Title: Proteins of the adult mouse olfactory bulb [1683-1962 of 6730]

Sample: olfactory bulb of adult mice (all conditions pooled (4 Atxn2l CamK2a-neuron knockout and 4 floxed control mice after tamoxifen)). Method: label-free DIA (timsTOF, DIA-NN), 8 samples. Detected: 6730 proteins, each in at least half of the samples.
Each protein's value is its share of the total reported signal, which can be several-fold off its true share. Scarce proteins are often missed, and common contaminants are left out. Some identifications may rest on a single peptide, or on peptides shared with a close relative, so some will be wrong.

CDKL5: 94 ppm; SLK: 94 ppm; COMMD10: 94 ppm; USP15: 94 ppm; ETFDH: 94 ppm; CCDC25: 94 ppm; NDUFA5: 94 ppm; PIANP: 94 ppm; PRDX2: 94 ppm; CRKL: 93 ppm; BABAM2: 93 ppm; EVL: 93 ppm; PIK3R4: 93 ppm; F1142 protein (Fam114a2) from Rhegmatorhina hoffmannsi: 93 ppm; ARCN1: 93 ppm; SRSF4: 93 ppm; EXOC2: 93 ppm; SULT4A1: 93 ppm; PRKAR1B: 92 ppm; HNRNPH3: 92 ppm; CNR1: 92 ppm; HDAC11: 92 ppm; CTTNBP2: 92 ppm; AVL9: 92 ppm; KATNAL2: 92 ppm; EIF3H: 92 ppm; CACNB1: 92 ppm; MTAP: 92 ppm; KCNJ4: 92 ppm; DCAF8: 92 ppm.
PRPF31: 91 ppm; CAVIN1: 91 ppm; SPTB: 91 ppm; XPO7: 91 ppm; TXN: 91 ppm; EXOC5: 91 ppm; PCYT2: 91 ppm; APOO: 91 ppm; PREX1: 91 ppm; EIF4G1: 90 ppm; MCCC1: 90 ppm; COQ7: 90 ppm; AGAP2: 90 ppm; Family with sequence similarity 120 member A (FAM120A) from Oreochromis niloticus: 90 ppm; AGAP1: 90 ppm; HMGB2: 90 ppm; SERPINB1: 90 ppm; NRBP1: 90 ppm; YTHDF2: 90 ppm; ABRAXAS2: 89 ppm; RSU1: 89 ppm; HIP1: 89 ppm; ARF4: 89 ppm; Protein FAM136A (Fam136a) from Tachuris rubrigastra: 89 ppm; GNG11: 89 ppm; PEX5L: 89 ppm; PCDH10: 88 ppm; ATPAF1: 88 ppm; ABHD6: 88 ppm; CKAP4: 88 ppm.
SSR1: 88 ppm; DHODH: 88 ppm; KIF3A: 88 ppm; DDI2: 88 ppm; PAK3: 88 ppm; DIP2B: 88 ppm; EIF3L: 88 ppm; Coiled-coil domain-containing protein 177 (CCDC177) from Ursus maritimus: 88 ppm; PCCB: 88 ppm; LRRC8A: 88 ppm; ZNF706: 88 ppm; POLR2M: 88 ppm; RAP1GAP2: 88 ppm; PTN: 88 ppm; COPA: 88 ppm; DGKE: 88 ppm; KMT2D: 88 ppm; ABCB7: 88 ppm; SLC17A6: 88 ppm; PAK2: 88 ppm; APLP2: 88 ppm; HNRNPUL2: 87 ppm; SLC39A6: 87 ppm; TOP2B: 87 ppm; PFAS: 87 ppm; DOCK3: 87 ppm; C12orf4: 87 ppm; SLC27A4: 87 ppm; KPNA3: 86 ppm; MTCH1: 86 ppm.
KPNA1: 86 ppm; CBX5: 86 ppm; ANK1: 86 ppm; TRNT1: 86 ppm; PRPF8: 86 ppm; VPS13C: 86 ppm; SERBP1: 86 ppm; MLF2: 86 ppm; CTNND1: 86 ppm; ATP6V1G1: 86 ppm; ILF2: 86 ppm; VPS36: 86 ppm; AIP: 86 ppm; PLPPR4: 86 ppm; IQSEC3: 86 ppm; AHI1: 85 ppm; PPP6R3: 85 ppm; CSTF2: 85 ppm; ACACA: 85 ppm; DLGAP4: 85 ppm; STRBP: 85 ppm; FRG1: 85 ppm; TOP1: 85 ppm; RPLP0: 85 ppm; ISOC1: 85 ppm; COPB1: 85 ppm; PLCL1: 85 ppm; FNBP1: 84 ppm; PENK: 84 ppm; NCBP2: 84 ppm.
PTPN23: 84 ppm; ASAP1: 84 ppm; NAE1: 84 ppm; LPGAT1: 84 ppm; PARD3: 84 ppm; LSM12: 84 ppm; GFRA2: 84 ppm; SCYL2: 84 ppm; Family with sequence similarity 131 member B (FAM131B) from Papio anubis: 84 ppm; SF3A2: 84 ppm; RPL29: 84 ppm; PTPRA: 84 ppm; SCFD1: 83 ppm; WNK2: 83 ppm; ILKAP: 83 ppm; TPR: 83 ppm; CYB5R1: 83 ppm; PLXNB1: 83 ppm; ACAD8: 83 ppm; ARHGAP21: 83 ppm; RILPL1: 83 ppm; ATG3: 83 ppm; GCAT: 83 ppm; MDP1: 83 ppm; NOVA1: 83 ppm; CNKSR2: 83 ppm; RYR2: 83 ppm; ME2: 83 ppm; ITPK1: 83 ppm; TIAM1: 83 ppm.
TRA2B: 83 ppm; TMEM43: 83 ppm; NEDD4: 82 ppm; KSR1: 82 ppm; SCN1B: 82 ppm; DYNC1LI2: 82 ppm; TBC1D10B: 82 ppm; FLNB: 82 ppm; VPS25: 82 ppm; KCNAB3: 82 ppm; MANF: 82 ppm; MAP7D1: 82 ppm; COPS8: 82 ppm; SPTBN4: 82 ppm; GAK: 82 ppm; BCAS2: 82 ppm; GLYR1: 82 ppm; RNF123: 82 ppm; RAD21: 81 ppm; SERPINC1: 81 ppm; ACYP1: 81 ppm; TRAP1: 81 ppm; RABGEF1: 81 ppm; RAB24: 81 ppm; GABRG2: 81 ppm; SLMAP: 81 ppm; NUDCD2: 81 ppm; SRP54: 81 ppm; NAA15: 81 ppm; DCAKD: 80 ppm.
RABL6: 80 ppm; TWF2: 80 ppm; ADSL: 80 ppm; RPS27L: 80 ppm; DPP3: 80 ppm; MCTS1: 80 ppm; SUPT16H: 80 ppm; WASL: 80 ppm; CAPN2: 80 ppm; SHANK1: 80 ppm; ARL1: 80 ppm; USP9X: 80 ppm; NPLOC4: 80 ppm; MTX3: 80 ppm; AGTPBP1: 79 ppm; TOM1: 79 ppm; SRGAP3: 79 ppm; GGA1: 79 ppm; RAPGEF2: 79 ppm; G3BP1: 79 ppm; TMX2: 79 ppm; GPR158: 79 ppm; PPM1G: 79 ppm; GATAD2B: 79 ppm; RELCH: 78 ppm; NLGN3: 78 ppm; ADRM1: 78 ppm; CHMP2A: 78 ppm; SLC25A25: 78 ppm; SESTD1: 78 ppm.
CPNE2: 78 ppm; ARID1B: 78 ppm; SLC6A1: 78 ppm; SRM: 78 ppm; MAP2K6: 78 ppm; PTMS: 78 ppm; CLSTN1: 78 ppm; DYNC1I1: 78 ppm; ABI2: 78 ppm; SYNE1: 77 ppm; MVP: 77 ppm; TPPP3: 77 ppm; SNX16: 77 ppm; ACTR1B: 77 ppm; CNRIP1: 77 ppm; LYN: 77 ppm; VAMP7: 77 ppm; WDR77: 77 ppm; CYGB: 77 ppm; CORO6: 77 ppm; ANKMY2: 77 ppm; ETHE1: 76 ppm; IPO7: 76 ppm; UBAP2L: 76 ppm; APBA2: 76 ppm; SGSM1: 76 ppm; UBE2K: 76 ppm; LSM2: 76 ppm; CHMP3: 76 ppm; EFR3B: 76 ppm.
RPRD1B: 76 ppm; SRSF10: 76 ppm; RNF11: 76 ppm; ADGRB3: 76 ppm; ADGRB1: 76 ppm; NKIRAS2: 76 ppm; ZNRD2: 76 ppm; ATL2: 75 ppm; THNSL1: 75 ppm; PAF1: 75 ppm; RPL13A: 75 ppm; TSPAN14: 75 ppm; COL4A1: 75 ppm; PNN: 75 ppm; STMN3: 75 ppm; RAB8A: 75 ppm; PITRM1: 75 ppm; PKP4: 75 ppm; CHERP: 75 ppm; TCERG1: 75 ppm; TRIAP1: 75 ppm; EXOG: 75 ppm; DPP10: 75 ppm; NRXN1: 75 ppm; TESC: 75 ppm; SF3A3: 75 ppm; TTC39C: 75 ppm; AS3MT: 74 ppm; TMED9: 74 ppm; NIT2: 74 ppm.
TMEM30A: 74 ppm; CTNNBIP1: 74 ppm; MFF: 74 ppm; MCCC2: 74 ppm; CNTN2: 74 ppm; RTF1: 74 ppm; MTMR2: 74 ppm; ISOC2: 74 ppm; LIMD2: 74 ppm; LAMC1: 74 ppm.